A0A287WF55 Uncharacterized protein, Hordeum vulgare

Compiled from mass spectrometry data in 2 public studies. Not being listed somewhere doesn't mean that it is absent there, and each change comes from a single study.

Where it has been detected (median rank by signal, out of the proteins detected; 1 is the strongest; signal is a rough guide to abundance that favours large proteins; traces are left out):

root tip	rank 89 of 3900 (1 study)
shoot	rank 280 of 1800 (1 study)
root	rank 400 of 1900 (1 study)

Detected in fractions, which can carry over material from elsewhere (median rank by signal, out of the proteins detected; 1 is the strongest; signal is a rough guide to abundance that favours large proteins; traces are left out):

root tip, chromosome-depleted fraction	rank 110 of 4200 (1 study)
root tip, chromosomes	rank 110 of 3400 (1 study)

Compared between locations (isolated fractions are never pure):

Hordeum vulgare | shoot vs root, untreated | 1.7x higher (n=3)